== PA4440 (Thioesterase domain-containing protein), Pseudomonas aeruginosa [Q9HVX5] ==

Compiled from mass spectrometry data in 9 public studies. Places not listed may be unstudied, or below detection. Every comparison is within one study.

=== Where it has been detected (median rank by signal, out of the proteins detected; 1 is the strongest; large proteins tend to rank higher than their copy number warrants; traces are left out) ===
- cultured cells [#1100 of 3300 (7 studies, 1100 to 1300)]
- cultured cells (Pseudomonas aeruginosa with Pseudomonas phage phiKZ) [#1300 of 3300 (1 study)]
- cultured cells (Pseudomonas aeruginosa with Pseudomonas phage WCHPA-P1) [#2100 of 3400 (1 study)]
- intracellular in epithelial cells (Pseudomonas aeruginosa with Homo sapiens) [#2500 of 4200 (1 study)]

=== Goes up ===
- Pseudomonas aeruginosa PAO1 cells | 10 µM D3 vs DMSO | 1.7x (n=4)

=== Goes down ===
- Pseudomonas aeruginosa clinical isolate LESB58 grown in cation-adjusted Mueller-Hinton broth | carbenicillin (4 h) vs untreated 4 h control | 1.6x (n=4)

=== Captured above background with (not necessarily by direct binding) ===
- probe-labelled, biotin-enriched proteins from Pseudomonas aeruginosa PAO1 cells | heme probe IW39 vs DMSO, cells grown in minimal medium | 2.4x (n=4)
- probe-labelled, biotin-enriched proteins from Pseudomonas aeruginosa PAO1 cells | heme probe IW02 vs DMSO | 5.5x (n=4)
- probe-labelled, biotin-enriched proteins from Pseudomonas aeruginosa PAO1 cells | heme probe IW28 vs DMSO | 4.6x (n=4)